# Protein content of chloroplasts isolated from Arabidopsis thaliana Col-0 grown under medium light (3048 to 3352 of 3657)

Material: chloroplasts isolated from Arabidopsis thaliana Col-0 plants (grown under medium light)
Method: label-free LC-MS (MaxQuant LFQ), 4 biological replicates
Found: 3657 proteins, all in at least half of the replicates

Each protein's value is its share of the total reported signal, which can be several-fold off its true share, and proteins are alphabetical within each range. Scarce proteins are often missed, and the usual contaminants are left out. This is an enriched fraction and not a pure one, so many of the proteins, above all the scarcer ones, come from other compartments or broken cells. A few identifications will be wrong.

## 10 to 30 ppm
Id	Accession	Protein name	Usual location
AAF	Q9C8Y4	Senescence-associated protein AAF, chloroplastic	plastid and chloroplast
ABCG22	Q93YS4	ABC transporter G family member 22	membrane
ABH1	Q9SIU2	Nuclear cap-binding protein subunit 1	nucleus and cytoplasm
ACX2	O65201	Acyl-coenzyme A oxidase 2, peroxisomal	peroxisome
ACX4	Q96329	Acyl-coenzyme A oxidase 4, peroxisomal	glyoxysome and peroxisome
AGO4	Q9ZVD5	Protein argonaute 4	nucleus and nucleolus
AK2/AK3	O23653	Aspartokinase 2, chloroplastic	plastid and chloroplast
AKR4C10	Q84TF0	Aldo-keto reductase family 4 member C10	
AKRP	Q05753	Ankyrin repeat domain-containing protein, chloroplastic	plastid and chloroplast
ASIL2	Q9LJG8	Trihelix transcription factor ASIL2	nucleus
At1g10310	Q9SY73	NADPH-dependent pterin aldehyde reductase	cytoplasm
At1g15480	Q9XI21	Pentatricopeptide repeat-containing protein At1g15480, mitochondrial	mitochondrion
AT1G15810	AT1G15810	S15/NS1%2C RNA-binding protein	
At1g16730	AT1G16730	unknown protein 6	
AT1G17210.1	AT1G17210.1	IAP-like protein 1,ARABIDOPSIS IAP-LIKE PROTEIN	
At1g19880	AT1G19880	Regulator of chromosome condensation (RCC1) family protein	
At1g23100	AT1G23100	GroES-like family protein	
AT1G27752	AT1G27752	Ubiquitin system component Cue protein	
AT1G35220	AT1G35220	FAM91 carboxy-terminus protein	
AT1G36280	AT1G36280	L-Aspartase-like family protein	
At1g48200	AT1G48200	At1g48200	
At1g48950	AT1G48950	C3HC zinc finger-like protein	
At1g59600	AT1G59600	ZCW7	
AT1G60000	AT1G60000	RNA-binding (RRM/RBD/RNP motifs) family protein	
At1g65010	F4I8B9	Putative WEB family protein At1g65010, chloroplastic	plastid and chloroplast
At1g66680	AT1G66680	AR401	
At1g73230	Q9CAT7	Nascent polypeptide-associated complex subunit beta	
At1g77550	AT1G77550	tubulin-tyrosine ligase	
At2g02160	Q9ZUM0	Zinc finger CCCH domain-containing protein 17	
AT2G02570	AT2G02570	nucleic acid binding/RNA binding protein	
AT2G16940	AT2G16940	Splicing factor%2C CC1-like protein	
AT2G17930.1	AT2G17930.1	Phosphatidylinositol 3- and 4-kinase family protein with FAT domain-containing protein	
At2g21440	AT2G21440	RNA-binding (RRM/RBD/RNP motifs) family protein	
AT2G32160	AT2G32160	S-adenosyl-L-methionine-dependent methyltransferases superfamily protein	
AT2G42320	AT2G42320	nucleolar protein gar2-like protein	
AT2G43630	AT2G43630	nucleusenvelope protein	
AT2G44710	AT2G44710	RNA-binding (RRM/RBD/RNP motifs) family protein	
AT2G45330	AT2G45330	embryo defective 1067,2 tRNA phosphotransferase	
At3g01520	Q8LGG8	Universal stress protein A-like protein	
AT3G04710	AT3G04710	tetratricopeptide repeat 10	
AT3G07750.2	AT3G07750.2	3-5-exoribonuclease family protein	
AT3G11800	AT3G11800	Expp1 protein	
AT3G12640	AT3G12640	RNA binding (RRM/RBD/RNP motifs) family protein	
AT3G27325	AT3G27325	hydrolases%2C acting on ester bond	
AT3G33530	AT3G33530	Transducin family protein / WD-40 repeat family protein	
At3g46100	O82413	Histidine--tRNA ligase, chloroplastic/mitochondrial	plastid and chloroplast
AT3G53470	AT3G53470	2%2C3-bisphosphoglycerate-independent phosphoglycerate mutase	
AT3G56210	AT3G56210	ARM repeat superfamily protein	
AT3G58110.2	AT3G58110.2	hypothetical protein	
At3g58180	Q94JW0	Deoxyhypusine hydroxylase	
AT3G62010	AT3G62010	metal ion-binding protein	
AT4G02720.1	AT4G02720.1	MORPHOLOGY OF AGO1-52 SUPPRESSED2	
At4g08310	AT4G08310	DNA ligase	
At4g11860	AT4G11860	FAM63A-like protein (DUF544)	
AT4G14000.1	AT4G14000.1	Putative methyltransferase family protein	
AT4G15820.1	AT4G15820.1	ABC subfamily C protein	
AT4G16710	AT4G16710	glycosyltransferase family protein 28	
At4g20830	Q9SVG4	Berberine bridge enzyme-like 19	secreted and cell wall
AT4G21660	AT4G21660	proline-rich spliceosome-associated (PSP) family protein	
AT4G29590	AT4G29590	S-adenosyl-L-methionine-dependent methyltransferases superfamily protein	
AT4G30480.2	AT4G30480.2	tetratricopeptide repeat 1	
AT4G30990	AT4G30990	ARM repeat superfamily protein	
AT4G31570	AT4G31570	nucleoporin	
AT4G37090	AT4G37090	UDP-N-acetylmuramoyl-L-alanyl-D-glutamate-2%2C 6-diaminopimelate ligase	
At5g03430	AT5G03430	phosphoadenosine phosphosulfate (PAPS) reductase family protein	
AT5G13390	AT5G13390	NO EXINE FORMATION 1	
At5g15880	AT5G15880	golgin family A protein	
At5g16870	AT5G16870	Peptidyl-tRNA hydrolase II (PTH2) family protein	
AT5G17530	AT5G17530	phosphoglucosamine mutase family protein	
AT5G19950	AT5G19950	tudor domain protein (DUF1767)	
AT5G20130	AT5G20130	sulfate adenylyltransferase subunit	
At5g22120	AT5G22120	coiled-coil protein	
At5g28460/At3g61520	Q9LKU8	Pentatricopeptide repeat-containing protein At5g28460	
AT5G40490.2	AT5G40490.2	RNA-binding glycine-rich protein D5	
At5g42850	Q9FMN4	Thioredoxin-like protein Clot	
At5g43745	Q940Y9	Putative ion channel POLLUX-like 2	membrane
AT5G46020.1	AT5G46020.1	28 kDa heat/acid-stable phosphoprotein-like protein	
At5g51830	Q9FLH8	Probable fructokinase-7	
AT5G52010	AT5G52010	C2H2-like zinc finger protein	
At5g52780	Q9LTD9	Uncharacterized protein PAM68-like	membrane
AT5G56850	AT5G56850	Uncharacterized protein	
At5g64430	AT5G64430	Octicosapeptide/Phox/Bem1p family protein	
At5g65950	AT5G65950	Uncharacterized protein At5g65950	
ATS3B	Q6NPM5	Embryo-specific protein ATS3B	secreted
BCAT3/BCAT5	Q9M401	Branched-chain-amino-acid aminotransferase 3, chloroplastic	plastid and chloroplast
BI-1	Q9LD45	Bax inhibitor 1	endoplasmic reticulum
BON2	Q5S1W2	Protein BONZAI 2	cell membrane
BRN1	Q8LFS6	RNA-binding protein BRN1	cytoplasm
CAD4	P48523	Cinnamyl alcohol dehydrogenase 4	
CALS2/CALS1	Q9SL03	Callose synthase 2	cell membrane
CAMTA2	Q6NPP4	Calmodulin-binding transcription activator 2	nucleus
CARA	Q9LVW7	Carbamoyl phosphate synthase small chain, chloroplastic	plastid and chloroplast
CBP60C	C0SV51	Calmodulin-binding protein 60 C	nucleus
CBSDUF2	Q4V3C7	DUF21 domain-containing protein At4g14230	membrane
CCH	O82089	Copper transport protein CCH	
CKL2	Q9CAI5	Casein kinase 1-like protein 2	cytoplasm and nucleus
CRK6/CRK8	Q9C5S9	Cysteine-rich receptor-like protein kinase 6	membrane
CRRSP38	Q9LRJ9	Cysteine-rich repeat secretory protein 38	secreted
CRY2	Q96524	Cryptochrome-2	nucleus and pml body
CSN8	P43255	COP9 signalosome complex subunit 8	cytoplasm and nucleus
CXE12/CXE13	Q9SMN0	Probable carboxylesterase 12	
CYC1-1	Q9LK29	Cytochrome c1 1, heme protein, mitochondrial	mitochondrion
CYP51G1	Q9SAA9	Sterol 14-demethylase	membrane
CYP86A7/CYP86A8/CYP86A2/…	Q9CAD6	Cytochrome P450 86A7	membrane
DEK2	Q84JB7	DEK domain-containing chromatin-associated protein 2	nucleus and nucleolus
DEX1	F4IYM4	Protein DEFECTIVE IN EXINE FORMATION 1	cell membrane
DJ1E	Q9ZV19	DJ-1 protein homolog E	
DJC76	Q9FMX6	Chaperone protein dnaJ C76, chloroplastic	plastid and chloroplast
DPL1	Q9C509	Sphingosine-1-phosphate lyase	endoplasmic reticulum
EIF4B1	Q9LIN5	Eukaryotic translation initiation factor 4B1	nucleus
EIF4B3	Q9SZP8	Eukaryotic translation initiation factor 4B3	nucleus
EMB1144	P57720	Chorismate synthase, chloroplastic	plastid and chloroplast
EMB2750	Q9SQU6	Pentatricopeptide repeat-containing protein At3g06430, chloroplastic	plastid and chloroplast
EX2	Q94AT5	Protein EXECUTER 2, chloroplastic	plastid and chloroplast
F3H	Q9S818	Naringenin,2-oxoglutarate 3-dioxygenase	
FAB1B/FAB1A	Q9LUM0	1-phosphatidylinositol-3-phosphate 5-kinase FAB1B	endosome membrane
FACE1	Q8RX88	CAAX prenyl protease 1 homolog	endoplasmic reticulum
FGT1	F4IF36	Protein FORGETTER 1	nucleus
FHA2/FHA1	Q9SFV2	FHA domain-containing protein FHA2	nucleus
FKBP15-2	Q38936	Peptidyl-prolyl cis-trans isomerase FKBP15-2	endoplasmic reticulum
FLS1	Q96330	Flavonol synthase/flavanone 3-hydroxylase	cytoplasm and nucleus
FSD2	Q9LU64	Superoxide dismutase [Fe] 2, chloroplastic	plastid and chloroplast
GMII	Q9LFR0	Alpha-mannosidase 2	Golgi
GOS12	O22151	Golgi SNAP receptor complex member 1-2	Golgi and endoplasmic reticulum
GRXC5	Q8GWS0	Glutaredoxin-C5, chloroplastic	plastid and chloroplast
GUN4	Q9LX31	Tetrapyrrole-binding protein, chloroplastic	plastid and chloroplast
HEME2	O22886	Uroporphyrinogen decarboxylase 2, chloroplastic	plastid and chloroplast
IMP1B	Q84VZ6	Mitochondrial ATP-independent inner membrane protease subunit 2	mitochondrion
IPK2b	Q9FLT2	Inositol polyphosphate multikinase beta	nucleus
IPP2	Q42553	Isopentenyl-diphosphate Delta-isomerase II, chloroplastic	plastid and chloroplast
IQD31	Q8L4D8	Protein IQ-DOMAIN 31	nucleus and cytoplasm
ISPE	O81014	4-diphosphocytidyl-2-C-methyl-D-erythritol kinase, chloroplastic	plastid and chloroplast
JMJ30	Q8RWR1	Lysine-specific demethylase JMJ30	nucleus and cytoplasm
KAKU4	Q949W6	Protein KAKU4	nucleus
KIN14M	P46864	Kinesin-like protein KIN-14M	cytoplasm and cytoskeleton
KU80	Q9FQ09	ATP-dependent DNA helicase 2 subunit KU80	nucleus and cytoplasm
LCAT1	Q9FZI8	Lecithin-cholesterol acyltransferase-like 1	membrane
LCB1	Q94IB8	Long chain base biosynthesis protein 1	endoplasmic reticulum
LIP2	Q9SXP7	Octanoyltransferase LIP2, mitochondrial	mitochondrion
LON2	O64948	Lon protease homolog 2, peroxisomal	peroxisome
LSF1	F4J117	Phosphoglucan phosphatase LSF1, chloroplastic	plastid and chloroplast
LSM5	Q9FKB0	Sm-like protein LSM5	cytoplasm and nucleus
LSM6B/LSM6A	O22823	Sm-like protein LSM36B	cytoplasm and nucleus
LUH	O48847	Transcriptional corepressor LEUNIG_HOMOLOG	nucleus
M3KE1/MAP3KE2	Q9LJD8	MAP3K epsilon protein kinase 1	cytoplasm and cytoskeleton
MED23	F4I4P3	Mediator of RNA polymerase II transcription subunit 23	nucleus
MENB	Q8GYN9	1,4-dihydroxy-2-naphthoyl-CoA synthase, peroxisomal	peroxisome
MIP3	F4IP69	Sec1 family domain-containing protein MIP3	endoplasmic reticulum
MPK4	Q39024	Mitogen-activated protein kinase 4	cytoplasm and nucleus
MSL1	Q8VZL4	Mechanosensitive ion channel protein 1, mitochondrial	mitochondrion
MUR3	Q7XJ98	Xyloglucan galactosyltransferase MUR3	Golgi
neoAT1G36390.21	neoAT1G36390.21	Co-chaperone GrpE family protein	
neoAT1G55140.11	neoAT1G55140.11		
neoAT3G61820.11	neoAT3G61820.11	Eukaryotic aspartyl protease family protein	
neoAT5G16150.31	neoAT5G16150.31		
NET2D	F4IJK1	Protein NETWORKED 2D	
NMT1	Q9LTR9	Glycylpeptide N-tetradecanoyltransferase 1	cytoplasm
NOA1	Q66GP9	NO-associated protein 1, chloroplastic/mitochondrial	mitochondrion and plastid
NOC3	F4IDJ0	Nucleolar complex-associated protein 3	nucleus and nucleolus
NPSN11	Q944A9	Novel plant SNARE 11	membrane
OM64	F4KCL7	Outer envelope protein 64, mitochondrial	mitochondrion
OPT3	O23482	Oligopeptide transporter 3	membrane
ORRM2	Q9FIU6	Organelle RRM domain-containing protein 2, mitochondrial	mitochondrion
PAI1	Q42440	N-(5'-phosphoribosyl)anthranilate isomerase 1, chloroplastic	plastid and chloroplast
PAPP5	Q84XU2	Serine/threonine-protein phosphatase 5	endoplasmic reticulum and nucleus
PER12	Q96520	Peroxidase 12	secreted and vacuole
PGMP	Q9SCY0	Phosphoglucomutase, chloroplastic	plastid and chloroplast
PIN1	Q9SL42	Peptidyl-prolyl cis-trans isomerase Pin1	
PNG1	Q9FGY9	Peptide-N(4)-(N-acetyl-beta-glucosaminyl)asparagine amidase	cytoplasm
PNM1	Q9FME4	Small ribosomal subunit protein mL104 (rPPR9)	mitochondrion and nucleus
PPD2	Q8VY52	PsbP domain-containing protein 2, chloroplastic	plastid and chloroplast
PPR336	Q8LE47	Small ribosomal subunit protein mS86 (rPPR1)	mitochondrion
PRDA1	Q1H5E9	Protein PEP-RELATED DEVELOPMENT ARRESTED 1, chloroplastic	plastid and chloroplast
PRIN2	Q9XIK0	Protein PLASTID REDOX INSENSITIVE 2, chloroplastic	plastid and chloroplast
PRXIIB	Q9XEX2	Peroxiredoxin-2B	cytoplasm
PUMP2	Q9ZWG1	Mitochondrial uncoupling protein 2	mitochondrion
PUR7	P38025	Phosphoribosylaminoimidazole-succinocarboxamide synthase, chloroplastic	plastid and chloroplast
PUX11	Q9ZW74	Plant UBX domain-containing protein 11	
PUX2	Q9ZU93	Plant UBX domain-containing protein 2	membrane
PWP2	Q8VYZ5	Periodic tryptophan protein 2	nucleus and nucleolus
QPT	Q9ZU32	Nicotinate-nucleotide pyrophosphorylase [carboxylating], chloroplastic	plastid and chloroplast
QUA3	Q93W95	Probable pectin methyltransferase QUA3	Golgi
RABD1	Q9ZRE2	Ras-related protein RABD1	Golgi
RANBP1B	Q8RWG8	Ran-binding protein 1 homolog b	nucleus and nuclear pore complex
RBG6	Q9FZ84	Small ribosomal subunit protein mS86	mitochondrion
RBP47B'	Q8VXZ9	Polyadenylate-binding protein RBP47B'	nucleus and cytoplasmic granule
RBSK	A1A6H3	Ribokinase	plastid and chloroplast
RBX1A	Q940X7	RING-box protein 1a	cytoplasm and nucleus
RER1A	O48670	Protein RER1A	membrane
RH52	Q9M2F9	DEAD-box ATP-dependent RNA helicase 52	
RH6	Q94BV4	DEAD-box ATP-dependent RNA helicase 6	cytoplasm and p-body
RH7	Q39189	DEAD-box ATP-dependent RNA helicase 7	nucleus
RHIP1	Q84K90	RGS1-HXK1-interacting protein 1	
RNL	Q0WL81	tRNA ligase 1	nucleus and cytoplasm
RPI2	Q9ZU38	Probable ribose-5-phosphate isomerase 2	cytoplasm
RPN2B	Q9MAT0	26S proteasome non-ATPase regulatory subunit 1 homolog B	
RRP45B	Q9M209	Exosome complex component RRP45B	cytoplasm and nucleus
RSA1	F4IS91	Protein SHORT ROOT IN SALT MEDIUM 1	nucleus
SCD1	Q8RXA7	DENN domain and WD repeat-containing protein SCD1	cell membrane and cytoplasmic vesicle
SCL5	Q8H125	Scarecrow-like protein 5	nucleus
SDC	Q9MA74	Serine decarboxylase	cytoplasm and cytosol
SEC23B	Q8H0S3	Protein transport protein SEC23 B	cytoplasmic vesicle and copii-coated vesicle membrane
SMU1	Q8W117	Suppressor of mec-8 and unc-52 protein homolog 1	nucleus
SOX	Q9S850	Sulfite oxidase	peroxisome
SRL1	Q8RWB1	Pre-mRNA splicing factor SR-like 1	nucleus
SRP14	O04421	Signal recognition particle 14 kDa protein	cytoplasm
SRT2	Q94AQ6	NAD-dependent protein deacylase SRT2	mitochondrion and nucleus
SUMO2/SUMO1	Q9FLP6	Small ubiquitin-related modifier 2	nucleus and cytoplasm
TAF4B	F4K4L7	Transcription initiation factor TFIID subunit 4b	nucleus
TAT3	Q9SK47	Probable aminotransferase TAT3	
TFCB	Q67Z52	Tubulin-folding cofactor B	cytoplasm
TGD3	Q9AT00	Protein TRIGALACTOSYLDIACYLGLYCEROL 3, chloroplastic	plastid and chloroplast
TIC22L	F4J469	Protein TIC 22-like, chloroplastic	plastid and chloroplast
TIM13	Q9XH48	Mitochondrial import inner membrane translocase subunit TIM13	mitochondrion
TMN12	F4JRE0	Transmembrane 9 superfamily member 12	endosome membrane and Golgi
TOM20-4	P82805	Mitochondrial import receptor subunit TOM20-4	mitochondrion
TOR1	Q9T041	Microtubule-associated protein TORTIFOLIA1	cytoplasm and cytoskeleton
TRZ3	Q8VYS2	tRNase Z TRZ3, mitochondrial	mitochondrion and nucleus
TTM3	Q9SIY3	Triphosphate tunnel metalloenzyme 3	nucleus
UBC27	Q9FI61	Ubiquitin-conjugating enzyme E2 27	
UBP1C/UBP1A	Q9LJH8	Oligouridylate-binding protein 1C	nucleus
UBP24	Q9FPS3	Ubiquitin carboxyl-terminal hydrolase 24	
UGT71B1	Q9LSY9	UDP-glycosyltransferase 71B1	
UGT87A2	O64733	UDP-glycosyltransferase 87A2	
UKL4/UKL5/UKL3	O65583	Uridine kinase-like protein 4	
VIP2	F4HQA1	Protein PAF1 homolog	nucleus
VPS36	Q9FF81	Vacuolar protein sorting-associated protein 36	endosome
WPP2/WPP1	Q9C500	WPP domain-containing protein 2	nucleus and cytoplasm
XI-1	Q39160	Myosin-5	cytoplasm
XI-H	F4JM19	Myosin-14	
ycf3	P61843	Photosystem I assembly protein Ycf3	plastid and chloroplast
ZHD9	Q9LHF0	Zinc-finger homeodomain protein 9	nucleus

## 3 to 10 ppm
Gene or accession	Protein id	Name	Usual location
ABC1	Q9SBB2	Protein ABC transporter 1, mitochondrial	mitochondrion
ACLA-1/ACLA-2/ACLA-3	Q9SGY2	ATP-citrate synthase alpha chain protein 1	cytoplasm and cytosol
AED3	O04496	Aspartyl protease AED3	secreted and extracellular space
AL3	Q9M2B4	PHD finger protein ALFIN-LIKE 3	nucleus
ALDH2C4	Q56YU0	Aldehyde dehydrogenase family 2 member C4	cytoplasm and cytosol
AT1G04900	AT1G04900	NADH dehydrogenase ubiquinone complex I%2C assembly factor-like protein (DUF185)	
At1g08370	Q9SJF3	mRNA-decapping enzyme-like protein	cytoplasm and p-body
At1g10580	AT1G10580	Transducin/WD40 repeat-like superfamily protein	
At1g22800	O80543	Putative methyltransferase At1g22800, mitochondrial	mitochondrion
At1g31130	AT1G31130	polyadenylate-binding protein 1-B-binding protein	
AT1G35420	AT1G35420	alpha/beta-Hydrolases superfamily protein	
AT1G62110.1	AT1G62110.1	Mitochondrial transcription termination factor family protein	
At1g78140	Q8LBV4	Uncharacterized methyltransferase At1g78140, chloroplastic	plastid and chloroplast
At2g01190	AT2G01190	PIGMENT DEFECTIVE 331	
AT2G16595	AT2G16595	Translocon-associated protein (TRAP)%2C alpha subunit	
At2g18990	O64628	Thioredoxin domain-containing protein 9 homolog	
At2g19385	AT2G19385	zinc ion binding protein	
At2g20330	AT2G20330	Transducin/WD40 repeat-like superfamily protein	
AT3G06670.1	AT3G06670.1	binding protein	
AT3G07300	AT3G07300	NagB/RpiA/CoA transferase-like superfamily protein	
AT3G08960	AT3G08960	ARM repeat superfamily protein	
AT3G51050	AT3G51050	FG-GAP repeat-containing protein	
AT3G60440	AT3G60440	Phosphoglycerate mutase family protein	
AT4G04940	AT4G04940	transducin family protein / WD-40 repeat family protein	
At4g33400	AT4G33400	Vacuolar import/degradation%2C Vid27-related protein	
At4g37300	AT4G37300	maternal effect embryo arrest 59	
AT4G39840	AT4G39840	cell wall integrity/stress response component-like protein	
At5g09450	Q94B59	Pentatricopeptide repeat-containing protein At5g09450, mitochondrial	mitochondrion
AT5G10630	AT5G10630	Translation elongation factor EF1A/initiation factor IF2gamma family protein	
AT5G16550.1	AT5G16550.1	voltage-dependent L-type calcium channel subunit	
At5g16730	Q9LFE4	WEB family protein At5g16730, chloroplastic	plastid and chloroplast
AT5G17910.3	AT5G17910.3	cardiomyopathy-associated protein	
At5g27470	Q39230	Serine--tRNA ligase, cytoplasmic	cytoplasm and cytosol
At5g38840	AT5G38840	SMAD/FHA domain-containing protein	
At5g45440/At5g45490	Q9FHJ2	Probable disease resistance protein At5g45440	
At5g52420	AT5G52420	transmembrane protein	
ATP23	Q9SRP6	Mitochondrial inner membrane protease ATP23	mitochondrion
BZIP29	Q8H1F0	bZIP transcription factor 29	cytoplasm and nucleus
CGS1	P55217	Cystathionine gamma-synthase 1, chloroplastic	plastid and chloroplast
CID7	O64843	Polyadenylate-binding protein-interacting protein 7	
CRR42	F4K6X0	Protein CHLORORESPIRATORY REDUCTION 42, chloroplastic	plastid and chloroplast
FKBP17-1	O81864	Peptidyl-prolyl cis-trans isomerase FKBP17-1, chloroplastic	plastid and chloroplast
GAE1	Q9M0B6	UDP-glucuronate 4-epimerase 1	Golgi
GAE6	Q9LIS3	UDP-glucuronate 4-epimerase 6	Golgi
GAMMA-ADR	Q84K16	AP-1 complex subunit gamma-1	Golgi and cytoplasmic vesicle
GCS1	F4HTM3	Mannosyl-oligosaccharide glucosidase GCS1	endoplasmic reticulum
GGH2	O65355	Gamma-glutamyl hydrolase 2	vacuole and secreted
GSH2	P46416	Glutathione synthetase, chloroplastic	plastid and chloroplast
HIPP26	Q9SZN7	Heavy metal-associated isoprenylated plant protein 26	nucleus and cell membrane
LOX1	Q06327	Linoleate 9S-lipoxygenase 1	cytoplasm
MOS14	Q8GUL2	Transportin MOS14	nucleus
MRF2	O80548	MA3 DOMAIN-CONTAINING TRANSLATION REGULATORY FACTOR 2	nucleus and cytoplasm
NAA25	F4KEY9	N-terminal acetyltransferase B complex auxiliary subunit NAA25	cytoplasm
NAS4	Q9C7X5	Probable nicotianamine synthase 4	
neoAT5G36210.11	neoAT5G36210.11	alpha/beta-Hydrolases superfamily protein	
NIFU1	Q93W77	NifU-like protein 1, chloroplastic	plastid and chloroplast
NPC3	Q9SRQ6	Non-specific phospholipase C3	
NTL9	F4JN35	Protein NTM1-like 9	cell membrane and endoplasmic reticulum
NUP133	F4IGA5	Nuclear pore complex protein NUP133	nucleus and nuclear pore complex
OBGL	Q8L7L0	GTP-binding protein OBGC, chloroplastic	plastid and chloroplast
P58IPK	Q9LYW9	DnaJ protein P58IPK homolog	endoplasmic reticulum
PATL6	Q9SCU1	Patellin-6	membrane and cytoplasm
PHOS32	Q8VYN9	Universal stress protein PHOS32	plastid and chloroplast
RKL1	Q9LP77	Probable inactive receptor kinase At1g48480	cell membrane
RPN1B	Q6XJG8	26S proteasome non-ATPase regulatory subunit 2 homolog B	
SQE5	O65404	Squalene epoxidase 5	membrane
SYP71	Q9SF29	Syntaxin-71	membrane
TBL16	F4K5L5	Protein trichome birefringence-like 16	membrane
TDX	Q8VWG7	TPR repeat-containing thioredoxin TDX	
TPS5	O23617	Alpha,alpha-trehalose-phosphate synthase [UDP-forming] 5	
UEV1A	Q93YP0	Ubiquitin-conjugating enzyme E2 variant 1A	
VPS15	Q9M0E5	Serine/threonine-protein kinase VPS15	cytoplasm and Golgi
VPS3	F4I312	Vacuolar sorting protein 3	endosome membrane and cytoplasm